Canis lupus Na(+)/H(+) exchange regulatory cofactor NHE-RF (NHERF1)

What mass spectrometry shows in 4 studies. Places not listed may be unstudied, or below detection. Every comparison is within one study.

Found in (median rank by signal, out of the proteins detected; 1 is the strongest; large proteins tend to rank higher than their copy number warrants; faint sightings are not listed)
endothelial colony-forming cells | #4300 of 7200 (1 study)

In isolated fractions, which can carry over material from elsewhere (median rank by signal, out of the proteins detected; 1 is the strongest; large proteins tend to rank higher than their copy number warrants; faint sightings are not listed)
MDCK cells, extracellular vesicles | #24 of 680 (2 studies, 9 to 38)
dog uterine stromal cells, extracellular vesicles | #460 of 2200 (1 study)